**PC 37:0**

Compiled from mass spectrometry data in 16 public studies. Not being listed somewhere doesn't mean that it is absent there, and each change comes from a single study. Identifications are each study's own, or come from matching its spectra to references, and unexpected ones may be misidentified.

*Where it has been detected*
- cerebral cortex (Mus musculus) | 3 studies
- kidney (Mus musculus) | 2 studies
- sciatic nerve (Mus musculus) | 2 studies
- basal ganglia (Mus musculus) | 2 studies
- cerebellum (Mus musculus) | 2 studies
- hippocampus (Mus musculus) | 2 studies
- hypothalamus (Mus musculus) | 2 studies
- medulla (Mus musculus) | 2 studies
- midbrain (Mus musculus) | 2 studies
- olfactory bulb (Mus musculus) | 2 studies
- pons (Mus musculus) | 2 studies
- thalamus (Mus musculus) | 2 studies
- blood plasma (Rattus norvegicus) | 2 studies
- skeletal muscle (Danio rerio) | 1 study
- blood plasma (Homo sapiens) | 1 study
- blood serum (Homo sapiens) | 1 study
- prostate (Homo sapiens) | 1 study
- 22Rv1 cells (Homo sapiens) | 1 study
- brown adipose tissue (Mus musculus) | 1 study
- retina (Mus musculus) | 1 study
- blood plasma (Mus musculus) | 1 study
- epididymal adipose tissue (Mus musculus) | 1 study
- liver (Mus musculus) | 1 study
- skeletal muscle (Mus musculus) | 1 study
- supraspinatus muscle (Rattus norvegicus) | 1 study
- blood serum (Rattus norvegicus) | 1 study
- gastrocnemius muscle (Rattus norvegicus) | 1 study
- heart (Rattus norvegicus) | 1 study
- lung (Rattus norvegicus) | 1 study

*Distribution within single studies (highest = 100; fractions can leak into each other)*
- Mus musculus: cerebral cortex 100, basal ganglia 94, hypothalamus 90, hippocampus 83, down to olfactory bulb 47

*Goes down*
- aged (112 weeks) vs young (8 weeks) [cerebral cortex of male C57BL/6J mice]: 1.6-fold (n=5)

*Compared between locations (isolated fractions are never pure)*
- cerebellum vs cerebral cortex [brain regions of 92-week-old wild-type C57BL/6N mice]: 1.8-fold lower (n=16)
- olfactory bulb vs cerebral cortex [brain regions of 92-week-old wild-type C57BL/6N mice]: 2.1-fold lower (n=15)